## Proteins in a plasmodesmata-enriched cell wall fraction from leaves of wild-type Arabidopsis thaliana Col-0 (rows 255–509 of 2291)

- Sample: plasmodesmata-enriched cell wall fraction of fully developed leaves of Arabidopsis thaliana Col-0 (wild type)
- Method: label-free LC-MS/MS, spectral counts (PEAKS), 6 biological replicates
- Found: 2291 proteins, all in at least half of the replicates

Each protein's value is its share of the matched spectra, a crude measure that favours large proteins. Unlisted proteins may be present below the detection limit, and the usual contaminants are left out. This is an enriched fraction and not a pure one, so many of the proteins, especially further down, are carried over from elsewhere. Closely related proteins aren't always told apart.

| Rank | Gene | Protein id | Protein | Amount (%) | Usual location |
| --- | --- | --- | --- | --- | --- |
| 255 | EIF4A1 | P41376 | Eukaryotic initiation factor 4A-1 | 0.093 | cytoplasm |
| 256 | XTH6 | Q8LF99 | Probable xyloglucan endotransglucosylase/hydrolase protein 6 | 0.093 | secreted and cell wall |
| 257 | VDAC3 | Q9SMX3 | Mitochondrial outer membrane protein porin 3 | 0.093 | cell membrane and mitochondrion |
| 258 | LHCB3 | Q9S7M0 | Chlorophyll a-b binding protein 3, chloroplastic | 0.092 | plastid and chloroplast |
| 259 | PBG1 | Q7DLR9 | Proteasome subunit beta type-4 | 0.092 | cytoplasm and nucleus |
| 260 | At5g44400 | Q9FKU8 | Berberine bridge enzyme-like 26 | 0.092 | secreted and cell wall |
| 261 | PORB | P21218 | Protochlorophyllide reductase B, chloroplastic | 0.092 | plastid and chloroplast |
| 262 | LHCA1 | Q01667 | Chlorophyll a-b binding protein 6, chloroplastic | 0.092 | plastid and chloroplast |
| 263 | At5g21105 | AT5G21105 | Plant L-ascorbate oxidase | 0.091 |  |
| 264 | RPS18A | P34788 | Small ribosomal subunit protein uS13z/uS13y/uS13x | 0.091 | cytoplasm |
| 265 | PSAN | P49107 | Photosystem I reaction center subunit N, chloroplastic | 0.091 | plastid and chloroplast |
| 266 | MPPalpha1 | Q9ZU25 | Probable mitochondrial-processing peptidase subunit alpha-1, mitochondrial | 0.091 | mitochondrion |
| 267 | rps12-A | P62126 | Small ribosomal subunit protein uS12cz/uS12cy | 0.091 | plastid and chloroplast |
| 268 | At1g51060/At4g27230/RAT5 | Q9C681 | Probable histone H2A.1 | 0.09 | nucleus and chromosome |
| 269 | RPS17A | P49205 | Small ribosomal subunit protein eS17z | 0.089 |  |
| 270 | RPP2B | Q9SLF7 | Large ribosomal subunit protein P2y | 0.089 |  |
| 271 | APG | Q9LU14 | GDSL esterase/lipase APG | 0.089 | secreted |
| 272 | VIPP1 | O80796 | Membrane-associated protein VIPP1, chloroplastic | 0.089 | plastid and chloroplast |
| 273 | PSBQ2 | Q41932 | Oxygen-evolving enhancer protein 3-2, chloroplastic | 0.089 | plastid and chloroplast |
| 274 | At1g54780 | Q9ZVL6 | UPF0603 protein At1g54780, chloroplastic | 0.088 | plastid and chloroplast |
| 275 | LFNR2 | Q8W493 | Ferredoxin--NADP reductase, leaf isozyme 2, chloroplastic | 0.088 | plastid and chloroplast |
| 276 | rps3 | P56798 | Small ribosomal subunit protein uS3c | 0.088 | plastid and chloroplast |
| 277 | APF2 | Q9LNJ3 | Aspartyl protease family protein 2 | 0.088 |  |
| 278 | EXPA3 | O80932 | Expansin-A3 | 0.088 | secreted and cell wall |
| 279 | BXL4 | Q9FLG1 | Beta-D-xylosidase 4 | 0.088 | secreted |
| 280 | At2g45180 | AT2G45180 | Bifunctional inhibitor/lipid-transfer protein/seed storage 2S albumin superfamily protein | 0.088 |  |
| 281 | rps18 | P56807 | Small ribosomal subunit protein bS18c | 0.088 | plastid and chloroplast |
| 282 | At4g38420 | AT4G38420 | SKU5 similar 9 | 0.088 |  |
| 283 | At5g23400 | AT5G23400 | Leucine-rich repeat (LRR) family protein | 0.087 |  |
| 284 | At5g15870 | AT5G15870 | glycosyl hydrolase family 81 protein | 0.087 |  |
| 285 | At1g04170 | AT1G04170 | eukaryotic translation initiation factor 2 gamma subunit | 0.087 |  |
| 286 | RPL23AA/RPL23AB | Q8LD46 | Large ribosomal subunit protein uL23z | 0.087 |  |
| 287 | TGG1 | P37702 | Myrosinase 1 | 0.087 | vacuole |
| 288 | RH28 | Q9ZRZ8 | DEAD-box ATP-dependent RNA helicase 28 | 0.087 |  |
| 289 | RBCS-1B | P10796 | Ribulose bisphosphate carboxylase small subunit 1B, chloroplastic | 0.087 | plastid and chloroplast |
| 290 | HSP70-3 | O65719 | Heat shock 70 kDa protein 3 | 0.086 | cytoplasm and nucleus |
| 291 | FTSH1 | Q39102 | ATP-dependent zinc metalloprotease FTSH 1, chloroplastic | 0.086 | plastid and chloroplast |
| 292 | GLO2 | Q9LRS0 | Glycolate oxidase 2 | 0.086 | peroxisome |
| 293 | psaA | P56766 | Photosystem I P700 chlorophyll a apoprotein A1 | 0.086 | plastid and chloroplast |
| 294 | RPL24B | P38666 | Large ribosomal subunit protein eL24y | 0.086 | cytoplasm and nucleus |
| 295 | PSAE2 | Q9S714 | Photosystem I reaction center subunit IV B, chloroplastic | 0.085 | plastid and chloroplast |
| 296 | PME44 | Q9SMY7 | Probable pectinesterase/pectinesterase inhibitor 44 | 0.085 | secreted and cell wall |
| 297 | LTL1 | Q9M8Y5 | GDSL esterase/lipase LTL1 | 0.085 | secreted |
| 298 | CYP74A | Q96242 | Allene oxide synthase, chloroplastic | 0.085 | plastid and chloroplast |
| 299 | RPS6B | P51430 | Small ribosomal subunit protein eS6y | 0.085 |  |
| 300 | SAHH1 | O23255 | Adenosylhomocysteinase 1 | 0.084 |  |
| 301 | RPL7AA | P49692 | Large ribosomal subunit protein eL8z | 0.084 |  |
| 302 | rps5 | P93014 | Small ribosomal subunit protein uS5c | 0.084 | plastid and chloroplast |
| 303 | AT3G47800.1 | AT3G47800.1 | Galactose mutarotase-like superfamily protein | 0.084 |  |
| 304 | CDC5 | P92948 | Cell division cycle 5-like protein | 0.084 | nucleus |
| 305 | PME3 | O49006 | Pectinesterase/pectinesterase inhibitor 3 | 0.083 | secreted and extracellular space |
| 306 | RPS25B | Q9SIK2 | Small ribosomal subunit protein eS25y | 0.083 |  |
| 307 | EBM | Q75W54 | Mannosylglycoprotein endo-beta-mannosidase | 0.082 |  |
| 308 | At5g12940 | AT5G12940 | Leucine-rich repeat (LRR) family protein | 0.082 |  |
| 309 | AT1G04820 | AT1G04820 | tubulin alpha-4 chain | 0.082 |  |
| 310 | NCER2 | Q304B9 | Neutral ceramidase 2 | 0.082 | secreted and endoplasmic reticulum |
| 311 | CPN60 | P29197 | Chaperonin CPN60, mitochondrial | 0.082 | mitochondrion |
| 312 | PDH2 | Q38799 | Pyruvate dehydrogenase E1 component subunit beta-1, mitochondrial | 0.082 | mitochondrion |
| 313 | LPD1 | Q9M5K3 | Dihydrolipoyl dehydrogenase 1, mitochondrial | 0.082 | mitochondrion |
| 314 | RPL5A | Q8LBI1 | Large ribosomal subunit protein uL18z | 0.082 | cytoplasm and nucleus |
| 315 | ABCF4 | Q9M1H3 | ABC transporter F family member 4 | 0.082 |  |
| 316 | LHCA2 | Q9SYW8 | Photosystem I chlorophyll a/b-binding protein 2, chloroplastic | 0.081 | plastid and chloroplast |
| 317 | CHLP | Q9CA67 | Geranylgeranyl diphosphate reductase, chloroplastic | 0.081 | plastid and chloroplast |
| 318 | At1g30230 | P48006 | Elongation factor 1-delta 1 | 0.081 |  |
| 319 | At2g21870 | Q9SJ12 | Probable ATP synthase 24 kDa subunit, mitochondrial | 0.081 | mitochondrion |
| 320 | RPS25E | Q9T029 | Small ribosomal subunit protein eS25w | 0.08 |  |
| 321 | At1g17220 | Q9SHI1 | Translation initiation factor IF-2, chloroplastic | 0.08 | plastid and chloroplast |
| 322 | AT3G08600.1 | AT3G08600.1 | Protein of unknown function (DUF1191) | 0.08 |  |
| 323 | SBT4.1 | F4IG09 | Subtilisin-like protease SBT4.1 | 0.08 | secreted |
| 324 | AT1G15200 | AT1G15200 | protein-protein interaction regulator family protein | 0.08 |  |
| 325 | RGGC | Q9LVT8 | RGG repeats nuclear RNA binding protein C | 0.08 | nucleus and cytoplasm |
| 326 | SKU5 | Q9SU40 | Monocopper oxidase-like protein SKU5 | 0.08 | secreted and cell wall |
| 327 | HIT4 | A2RVJ8 | Protein HEAT INTOLERANT 4 | 0.08 | nucleus and nucleolus |
| 328 | SBT4.14 | Q9LLL8 | Subtilisin-like protease SBT4.14 | 0.08 |  |
| 329 | GAD2 | Q42472 | Glutamate decarboxylase 2 | 0.08 |  |
| 330 | LAP1 | P30184 | Leucine aminopeptidase 1 | 0.079 | cytoplasm |
| 331 | CP31A | Q04836 | 31 kDa ribonucleoprotein, chloroplastic | 0.079 | plastid and chloroplast |
| 332 | GLDP1 | Q94B78 | Glycine dehydrogenase (decarboxylating) 1, mitochondrial | 0.079 | mitochondrion |
| 333 | ARF1 | P36397 | ADP-ribosylation factor 1 | 0.079 | Golgi and endosome |
| 334 | PETs | Q9SZD6 | Polyprotein of EF-Ts, chloroplastic | 0.079 | plastid and chloroplast |
| 335 | UBP2 | Q8W4N3 | Ubiquitin carboxyl-terminal hydrolase 2 | 0.079 |  |
| 336 | DGR2 | Q94F20 | Protein DUF642 L-GALACTONO-1,4-LACTONE-RESPONSIVE GENE 2 | 0.078 | secreted and cell wall |
| 337 | PORC | O48741 | Protochlorophyllide reductase C, chloroplastic | 0.078 | plastid and chloroplast |
| 338 | At5g49930 | AT5G49930 | zinc knuckle (CCHC-type) family protein | 0.078 |  |
| 339 | ALY4 | Q6NQ72 | THO complex subunit 4D | 0.077 | nucleus and nucleoplasm |
| 340 | AGAL1 | Q9FT97 | Alpha-galactosidase 1 | 0.077 | secreted and cell wall |
| 341 | LRX4 | Q9LHF1 | Leucine-rich repeat extensin-like protein 4 | 0.077 | secreted and cell wall |
| 342 | RPP1C | Q8LEQ0 | Large ribosomal subunit protein P1y | 0.077 |  |
| 343 | HCF136 | O82660 | Photosystem II stability/assembly factor HCF136, chloroplastic | 0.077 | plastid and chloroplast |
| 344 | PSBQ1 | Q9XFT3 | Oxygen-evolving enhancer protein 3-1, chloroplastic | 0.077 | plastid and chloroplast |
| 345 | RPL26A | P51414 | Large ribosomal subunit protein uL24z | 0.076 |  |
| 346 | JAL35 | O04309 | Jacalin-related lectin 35 | 0.076 |  |
| 347 | RPS26C | Q9LYK9 | Small ribosomal subunit protein eS26x | 0.076 |  |
| 348 | AT1G20220.1 | AT1G20220.1 | Alba DNA/RNA-binding protein | 0.076 |  |
| 349 | GAMMACA2 | Q9C6B3 | Gamma carbonic anhydrase 2, mitochondrial | 0.076 | mitochondrion |
| 350 | CuAOgamma2 | Q9M2B9 | Amine oxidase [copper-containing] gamma 2 | 0.076 | secreted and extracellular space |
| 351 | At4g31210 | AT4G31210 | DNA topoisomerase, type IA, core | 0.076 |  |
| 352 | ALY1 | Q8L773 | THO complex subunit 4A | 0.076 | nucleus and nucleoplasm |
| 353 | MPT3 | Q9FMU6 | Mitochondrial phosphate carrier protein 3, mitochondrial | 0.076 | mitochondrion |
| 354 | RPL22B | Q9M9W1 | Large ribosomal subunit protein eL22z | 0.076 |  |
| 355 | DCP5 | Q9C658 | Protein decapping 5 | 0.075 | cytoplasm and p-body |
| 356 | At5g19510 | Q9SCX3 | Elongation factor 1-beta 2 | 0.075 |  |
| 357 | APS1 | P55228 | Glucose-1-phosphate adenylyltransferase small subunit, chloroplastic | 0.075 | plastid and chloroplast |
| 358 | RPS15D | Q9FY64 | Small ribosomal subunit protein uS19x | 0.075 | cytoplasm |
| 359 | ENODL2 | Q9T076 | Early nodulin-like protein 2 | 0.075 | cell membrane |
| 360 | VHA-B2 | Q9SZN1 | V-type proton ATPase subunit B2 | 0.075 | vacuole |
| 361 | rpl14 | P56792 | Large ribosomal subunit protein uL14c | 0.074 | plastid and chloroplast |
| 362 | rps19 | P56808 | Small ribosomal subunit protein uS19c | 0.074 | plastid and chloroplast |
| 363 | At3g52300 | Q9FT52 | ATP synthase subunit d, mitochondrial | 0.074 | mitochondrion |
| 364 | NUCL1 | Q9FVQ1 | Nucleolin 1 | 0.073 | nucleus and nucleolus |
| 365 | PIP1-3 | Q08733 | Aquaporin PIP1-3 | 0.073 | cell membrane |
| 366 | FLN2 | F4I0K2 | Fructokinase-like 2, chloroplastic | 0.073 | plastid and chloroplast |
| 367 | At3g28220 | AT3G28220 | TRAF-like family protein | 0.073 |  |
| 368 | AAC1 | P31167 | ADP,ATP carrier protein 1, mitochondrial | 0.072 | mitochondrion |
| 369 | PBF1 | P42742 | Proteasome subunit beta type-1 | 0.072 | cytoplasm and nucleus |
| 370 | GDPDL1 | Q7Y208 | Glycerophosphodiester phosphodiesterase GDPDL1 | 0.072 | cell membrane |
| 371 | NOP5-2 | Q9MAB3 | Probable nucleolar protein 5-2 | 0.072 | nucleus and nucleolus |
| 372 | AT2G10940 | AT2G10940 | Bifunctional inhibitor/lipid-transfer protein/seed storage 2S albumin superfamily protein | 0.072 |  |
| 373 | RPL10AB | P59230 | Large ribosomal subunit protein uL1y | 0.071 |  |
| 374 | EXLB1 | O23547 | Expansin-like B1 | 0.071 | secreted |
| 375 | ACR11 | Q9FZ47 | ACT domain-containing protein ACR11 | 0.071 | plastid and chloroplast |
| 376 | XTH32 | Q9SJL9 | Probable xyloglucan endotransglucosylase/hydrolase protein 32 | 0.071 | secreted and cell wall |
| 377 | DOT2 | Q9LFE0 | SART-1 family protein DOT2 | 0.071 | nucleus |
| 378 | AT1G48620.1 | AT1G48620.1 | high mobility group A5 | 0.071 |  |
| 379 | At3g03920 | Q8VZT0 | Putative H/ACA ribonucleoprotein complex subunit 1-like protein 1 | 0.071 | nucleus and nucleolus |
| 380 | BCA4 | Q94CE4 | Beta carbonic anhydrase 4 | 0.071 | cell membrane |
| 381 | NAT6 | Q27GI3 | Nucleobase-ascorbate transporter 6 | 0.071 | membrane |
| 382 | MTHFR1 | Q9SE60 | Methylenetetrahydrofolate reductase (NADH) 1 | 0.071 |  |
| 383 | AT3G27160.1 | AT3G27160.1 | Ribosomal protein S21 family protein | 0.07 |  |
| 384 | At1g64390 | Q42059 | Endoglucanase 6 | 0.07 | secreted |
| 385 | RPL35AB | Q9FZH0 | Large ribosomal subunit protein eL33z | 0.07 |  |
| 386 | EXPA11 | Q9LNU3 | Expansin-A11 | 0.07 | secreted and cell wall |
| 387 | At3g58610 | Q05758 | Ketol-acid reductoisomerase, chloroplastic | 0.07 | plastid and chloroplast |
| 388 | CP33 | Q39061 | RNA-binding protein CP33, chloroplastic | 0.07 | plastid and chloroplast |
| 389 | PGRL1A | Q8H112 | PGR5-like protein 1A, chloroplastic | 0.07 | plastid and chloroplast |
| 390 | ARP2 | P22738 | Large ribosomal subunit protein uL3y | 0.07 | cytoplasm |
| 391 | At3g54400 | AT3G54400 | Eukaryotic aspartyl protease family protein | 0.069 |  |
| 392 | At1g33600 | AT1G33600 | Leucine-rich repeat (LRR) family protein | 0.069 |  |
| 393 | BCA2 | P42737 | Beta carbonic anhydrase 2, chloroplastic | 0.069 | plastid and chloroplast |
| 394 | At2g34930 | AT2G34930 | disease resistance family protein / LRR family protein | 0.068 |  |
| 395 | HSP90-5 | Q9SIF2 | Heat shock protein 90-5, chloroplastic | 0.068 | plastid and chloroplast |
| 396 | RPL10C | Q93W22 | Large ribosomal subunit protein uL16x | 0.068 |  |
| 397 | psaC | P62090 | Photosystem I iron-sulfur center | 0.068 | plastid and chloroplast |
| 398 | At1g71500 | AT1G71500 | Rieske (2Fe-2S) domain-containing protein | 0.068 |  |
| 399 | RPL11 | Q9MAP3 | Large ribosomal subunit protein uL11c | 0.068 | plastid and chloroplast |
| 400 | RPL29 | Q9FJP3 | Large ribosomal subunit protein uL29c | 0.068 | plastid and chloroplast |
| 401 | NIT1 | P32961 | Nitrilase 1 | 0.067 |  |
| 402 | rpoB | P50546 | DNA-directed RNA polymerase subunit beta | 0.067 | plastid and chloroplast |
| 403 | LHCB4.1 | Q07473 | Chlorophyll a-b binding protein CP29.1, chloroplastic | 0.067 | plastid and chloroplast |
| 404 | RPS23B | P49201 | Small ribosomal subunit protein uS12y | 0.067 |  |
| 405 | VHA-E1 | Q39258 | V-type proton ATPase subunit E1 | 0.066 | vacuole |
| 406 | RPL37AC | Q8RXU5 | Large ribosomal subunit protein eL43y | 0.066 |  |
| 407 | ENO2 | P25696 | Bifunctional enolase 2/transcriptional activator | 0.066 | cytoplasm and cytosol |
| 408 | PME25 | Q94CB1 | Probable pectinesterase/pectinesterase inhibitor 25 | 0.066 | secreted and cell wall |
| 409 | At4g28780 | Q9SVU5 | GDSL esterase/lipase At4g28780 | 0.066 | secreted |
| 410 | ABCF5 | Q9LV93 | ABC transporter F family member 5 | 0.066 |  |
| 411 | rps7-A | P61841 | Small ribosomal subunit protein uS7cz/uS7cy | 0.066 | plastid and chloroplast |
| 412 | GRF10 | P48347 | 14-3-3-like protein GF14 epsilon | 0.066 | nucleus and cytoplasm |
| 413 | At2g32910 | AT2G32910 | DCD (Development and Cell Death) domain protein | 0.066 |  |
| 414 | At2g44710 | AT2G44710 | RNA-binding (RRM/RBD/RNP motifs) family protein | 0.066 |  |
| 415 | IQD28 | Q8GZ87 | Protein IQ-DOMAIN 28 | 0.066 | nucleus and cytoplasm |
| 416 | PRP19B | O22785 | Pre-mRNA-processing factor 19 homolog 2 | 0.066 | nucleus |
| 417 | RPS24A | Q9SS17 | Small ribosomal subunit protein eS24z | 0.065 |  |
| 418 | rpoC2 | P56764 | DNA-directed RNA polymerase subunit beta'' | 0.065 | plastid and chloroplast |
| 419 | RPP2A | P51407 | Large ribosomal subunit protein P2z | 0.065 |  |
| 420 | RPL10 | Q9FY50 | Large ribosomal subunit protein uL10c | 0.065 | plastid and chloroplast |
| 421 | PAP1 | Q9LMX4 | Probable inactive purple acid phosphatase 1 | 0.064 | secreted |
| 422 | RPS7B | Q9M885 | Small ribosomal subunit protein eS7y | 0.064 |  |
| 423 | SCPL25 | Q8L9Y0 | Serine carboxypeptidase-like 25 | 0.064 | secreted |
| 424 | RAP | Q8VZE7 | RAP domain-containing protein, chloroplastic | 0.064 | plastid and chloroplast |
| 425 | BRR2A | Q9SYP1 | DExH-box ATP-dependent RNA helicase DExH12 | 0.064 | nucleus |
| 426 | CWINV1 | Q43866 | Beta-fructofuranosidase, insoluble isoenzyme CWINV1 | 0.064 | secreted and extracellular space |
| 427 | AT5G36700.1 | AT5G36700.1 | 2-phosphoglycolate phosphatase 1 | 0.064 |  |
| 428 | CFBP1 | P25851 | Fructose-1,6-bisphosphatase 1, chloroplastic | 0.064 | plastid and chloroplast |
| 429 | GSA2 | Q42522 | Glutamate-1-semialdehyde 2,1-aminomutase 2, chloroplastic | 0.064 | plastid and chloroplast |
| 430 | GDCST | O65396 | Aminomethyltransferase, mitochondrial | 0.064 | mitochondrion |
| 431 | NHL3 | Q9FNH6 | NDR1/HIN1-like protein 3 | 0.063 | cell membrane |
| 432 | RBG7 | Q03250 | Glycine-rich RNA-binding protein 7 | 0.063 | cytoplasm and nucleus |
| 433 | RPL35A | Q9SF53 | Large ribosomal subunit protein uL29z | 0.063 |  |
| 434 | At1g63810 | AT1G63810 | Nucleolar protein | 0.063 |  |
| 435 | RPL24 | P92959 | Large ribosomal subunit protein uL24c | 0.063 | plastid and chloroplast |
| 436 | LTA2 | Q9SQI8 | Dihydrolipoyllysine-residue acetyltransferase component 4 of pyruvate dehydrogenase complex, chloroplastic | 0.062 | plastid and chloroplast |
| 437 | HDT3 | Q9LZR5 | Histone deacetylase HDT3 | 0.062 | nucleus and nucleolus |
| 438 | At3g56060 | AT3G56060 | Glucose-methanol-choline (GMC) oxidoreductase family protein | 0.062 |  |
| 439 | PER31 | Q9LHA7 | Peroxidase 31 | 0.062 | secreted |
| 440 | CP29B | Q9ZUU4 | RNA-binding protein CP29B, chloroplastic | 0.062 | plastid and chloroplast |
| 441 | EXPA5 | Q38864 | Expansin-A5 | 0.061 | secreted and cell wall |
| 442 | PAA2 | O81147 | Proteasome subunit alpha type-6-B | 0.061 | cytoplasm and nucleus |
| 443 | TGG2 | Q9C5C2 | Myrosinase 2 | 0.061 |  |
| 444 | PDX11 | O80448 | Pyridoxal 5'-phosphate synthase subunit PDX1.1 | 0.061 | cytoplasm |
| 445 | BTF3 | Q9SMW7 | Basic transcription factor 3 | 0.061 |  |
| 446 | At5g47030 | Q96252 | ATP synthase subunit delta', mitochondrial | 0.061 | mitochondrion |
| 447 | GWD1 | Q9SAC6 | Alpha-glucan water dikinase 1, chloroplastic | 0.061 | plastid and chloroplast |
| 448 | RPL4D | P49691 | Large ribosomal subunit protein uL4y | 0.06 |  |
| 449 | ATPC | Q96250 | ATP synthase subunit gamma, mitochondrial | 0.06 | mitochondrion |
| 450 | RPL27AB/RPL27AC | Q9LR33 | Large ribosomal subunit protein uL15y | 0.06 |  |
| 451 | At4g32260 | AT4G32260 | ATPase, F0 complex, subunit B/B', bacterial/chloroplast | 0.06 |  |
| 452 | LLP | Q9LZF5 | Lectin-like protein | 0.06 | secreted and extracellular space |
| 453 | MOD1 | Q9SLA8 | Enoyl-[acyl-carrier-protein] reductase [NADH], chloroplastic | 0.06 | plastid and chloroplast |
| 454 | BAG7 | Q9LVA0 | BAG family molecular chaperone regulator 7 | 0.06 | endoplasmic reticulum |
| 455 | RH39 | Q56X76 | DEAD-box ATP-dependent RNA helicase 39 | 0.059 |  |
| 456 | RPS5A | Q9ZUT9 | Small ribosomal subunit protein uS7z | 0.059 |  |
| 457 | AT3G18035.1 | AT3G18035.1 | winged-helix DNA-binding transcription factor family protein | 0.059 |  |
| 458 | SBTI1.1 | Q84WS0 | Subtilisin-like protease SBT1.1 | 0.059 | secreted and extracellular space |
| 459 | BGAL1 | Q9SCW1 | Beta-galactosidase 1 | 0.059 | secreted and extracellular space |
| 460 | PAE1 | O81149 | Proteasome subunit alpha type-5-A | 0.059 | cytoplasm and nucleus |
| 461 | RPL17B | P51413 | Large ribosomal subunit protein uL22y | 0.059 |  |
| 462 | SHM4 | O23254 | Serine hydroxymethyltransferase 4 | 0.059 | cytoplasm |
| 463 | AT3G61820.1 | AT3G61820.1 | Eukaryotic aspartyl protease family protein | 0.059 |  |
| 464 | PSBO2 | Q9S841 | Oxygen-evolving enhancer protein 1-2, chloroplastic | 0.059 | plastid and chloroplast |
| 465 | GRF3 | P42644 | 14-3-3-like protein GF14 psi | 0.058 | cytoplasm and nucleus |
| 466 | RPL15A/RPL15B | O23515 | Large ribosomal subunit protein eL15z | 0.058 |  |
| 467 | At5g18470 | AT5G18470 | Curculin-like (mannose-binding) lectin family protein | 0.058 |  |
| 468 | accD | P56765 | Acetyl-coenzyme A carboxylase carboxyl transferase subunit beta, chloroplastic | 0.058 | plastid and chloroplast |
| 469 | rpl22 | P56795 | Large ribosomal subunit protein uL22c | 0.058 | plastid and chloroplast |
| 470 | DTC | Q9C5M0 | Mitochondrial dicarboxylate/tricarboxylate transporter DTC | 0.058 | mitochondrion |
| 471 | At2g35410 | AT2G35410 | RNA-binding (RRM/RBD/RNP motifs) family protein | 0.058 |  |
| 472 | CAC2 | O04983 | Biotin carboxylase, chloroplastic | 0.058 | plastid and chloroplast |
| 473 | FTSH5 | Q9FH02 | ATP-dependent zinc metalloprotease FTSH 5, chloroplastic | 0.057 | plastid and chloroplast |
| 474 | CIP7 | O80386 | COP1-interacting protein 7 | 0.057 | nucleus |
| 475 | At4g25900 | AT4G25900 | Galactose mutarotase-like superfamily protein | 0.057 |  |
| 476 | FLA7 | Q9SJ81 | Fasciclin-like arabinogalactan protein 7 | 0.057 | cell membrane |
| 477 | BGAL5 | Q9MAJ7 | Beta-galactosidase 5 | 0.057 | secreted and extracellular space |
| 478 | EIF2B | Q41969 | Eukaryotic translation initiation factor 2 subunit beta | 0.057 | cytoplasm and cytosol |
| 479 | METK3 | Q9SJL8 | S-adenosylmethionine synthase 3 | 0.057 | cytoplasm |
| 480 | CDC48A | P54609 | Cell division control protein 48 homolog A | 0.056 | nucleus and cytoplasm |
| 481 | PIP2-7 | P93004 | Aquaporin PIP2-7 | 0.056 | cell membrane |
| 482 | RPS16A | Q9SK22 | Small ribosomal subunit protein uS9z | 0.056 |  |
| 483 | RPL17 | Q9M385 | Large ribosomal subunit protein bL17c | 0.056 | plastid and chloroplast |
| 484 | PIP1-2 | Q06611 | Aquaporin PIP1-2 | 0.056 | cell membrane |
| 485 | RPS1 | Q93VC7 | Small ribosomal subunit protein bS1c | 0.056 | plastid and chloroplast |
| 486 | TPP2 | F4JVN6 | Tripeptidyl-peptidase 2 | 0.055 |  |
| 487 | VHA-c2/VHA-c4 | P59228 | V-type proton ATPase subunit c2 | 0.055 | vacuole |
| 488 | AGAL2 | Q8RX86 | Alpha-galactosidase 2 | 0.055 | secreted and cell wall |
| 489 | DEGP9 | Q9FL12 | Protease Do-like 9 | 0.055 | nucleus |
| 490 | AT1G45201.1 | AT1G45201.1 | triacylglycerol lipase-like 1 | 0.055 |  |
| 491 | FLA8 | O22126 | Fasciclin-like arabinogalactan protein 8 | 0.055 | cell membrane |
| 492 | PAB1 | O23708 | Proteasome subunit alpha type-2-A | 0.055 | cytoplasm and nucleus |
| 493 | RBG8 | Q03251 | Glycine-rich RNA-binding protein 8 | 0.055 | cytoplasm and nucleus |
| 494 | CLO | Q9LNC5 | 110 kDa U5 small nuclear ribonucleoprotein component CLO | 0.055 | nucleus |
| 495 | TOC159 | O81283 | Translocase of chloroplast 159, chloroplastic | 0.054 | plastid and chloroplast |
| 496 | RPS15AA | P42798 | Small ribosomal subunit protein uS8z/uS8w | 0.054 | cytoplasm |
| 497 | PSBR | P27202 | Photosystem II 10 kDa polypeptide, chloroplastic | 0.054 | plastid and chloroplast |
| 498 | At3g47520 | Q9SN86 | Malate dehydrogenase, chloroplastic | 0.054 | plastid and chloroplast |
| 499 | AT1G03230.1 | AT1G03230.1 | Eukaryotic aspartyl protease family protein | 0.054 |  |
| 500 | LPD2 | F4JLP5 | Dihydrolipoyl dehydrogenase 2, chloroplastic | 0.054 | plastid and chloroplast |
| 501 | RPL35 | Q8VZ55 | Large ribosomal subunit protein bL35c | 0.054 | plastid and chloroplast |
| 502 | AT1G29250.1 | AT1G29250.1 | Alba DNA/RNA-binding protein | 0.054 |  |
| 503 | RH21 | P93008 | DEAD-box ATP-dependent RNA helicase 21 | 0.054 | cytoplasm and nucleus |
| 504 | RPL27 | Q9FLN4 | Large ribosomal subunit protein bL27c | 0.054 | plastid and chloroplast |
| 505 | RH52 | Q9M2F9 | DEAD-box ATP-dependent RNA helicase 52 | 0.054 |  |
| 506 | rps14 | P56804 | Small ribosomal subunit protein uS14c | 0.053 | plastid and chloroplast |
| 507 | THF1 | Q9SKT0 | Protein THYLAKOID FORMATION 1, chloroplastic | 0.053 | plastid and chloroplast |
| 508 | DEK1 | Q9SMM8 | DEK domain-containing chromatin-associated protein 1 | 0.053 | nucleus and nucleolus |
| 509 | CHR11 | Q8RWY3 | ISWI chromatin-remodeling complex ATPase CHR11 | 0.053 | nucleus |